## Bacteroides thetaiotaomicron BT_0555 Amidophosphoribosyltransferase [Q8AAB0]

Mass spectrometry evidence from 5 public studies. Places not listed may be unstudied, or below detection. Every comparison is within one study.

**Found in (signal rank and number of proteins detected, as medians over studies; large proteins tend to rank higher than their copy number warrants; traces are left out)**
- cultured cells — no. 940 of 1900 (4 studies, 440 to 1100)
- cultured cells (Bacteroides thetaiotaomicron with Agathobacter rectalis) — no. 980 of 2000 (1 study)

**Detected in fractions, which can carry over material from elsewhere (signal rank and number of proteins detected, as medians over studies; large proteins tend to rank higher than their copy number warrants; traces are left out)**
- cultured cells, membranes — no. 790 of 3200 (1 study)

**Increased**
- egg-white protein vs glucose as sole carbon source — Bacteroides thetaiotaomicron VPI-5482 cultures in minimal medium — 1.9x (n=3)
- mucin vs glucose as sole carbon source — Bacteroides thetaiotaomicron VPI-5482 cultures in minimal medium — 1.7x (n=3)
- soy protein vs glucose as sole carbon source — Bacteroides thetaiotaomicron VPI-5482 cultures in minimal medium — 2x (n=3)
- BT1221 (G6PDH) deletion vs wild type — whole cells of Bacteroides thetaiotaomicron VPI-5482 — 3.2x (n=6)